Title: LOC123191521 – Fungal lipase-like domain-containing protein in Triticum aestivum

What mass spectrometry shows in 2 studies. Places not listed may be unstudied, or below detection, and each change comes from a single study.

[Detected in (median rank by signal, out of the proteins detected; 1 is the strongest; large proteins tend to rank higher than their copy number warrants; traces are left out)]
- root [rank 1500 of 6100 (1 study)]
- leaf [rank 2700 of 4100 (1 study)]

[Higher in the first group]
- leaves of hydroponically grown wheat seedlings (cultivar Leningradskaya 6) | drought (20% PEG-6000, 8 days) vs control | 1.4-fold (n=3)